## si:ch211-222l21.1, Prothymosin alpha, Danio rerio

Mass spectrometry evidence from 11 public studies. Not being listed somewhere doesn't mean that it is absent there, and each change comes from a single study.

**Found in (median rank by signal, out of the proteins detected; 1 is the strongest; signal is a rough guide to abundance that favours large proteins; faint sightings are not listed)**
- endothelial cells: rank 8 of 2000 (1 study)
- telencephalon: rank 49 of 130 (1 study)
- testis: rank 280 of 1100 (1 study)
- embryo: rank 1000 of 7700 (1 study)
- larva: rank 790 of 3700 (2 studies, 390 to 1200)
- larval trunk: rank 1600 of 5700 (1 study)
- PAC2 cells: rank 1700 of 6400 (1 study)
- atrium: rank 2200 of 5300 (1 study)
- ventricle: rank 2400 of 5000 (1 study)
- eye: rank 1900 of 2700 (1 study)
- sperm: rank 2600 of 4700 (1 study)

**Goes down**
- day 18 (early stationary phase) vs day 7 (mid-exponential phase), in zebrafish PAC2 embryonic cell line cultured cells: 3.6× (n=3)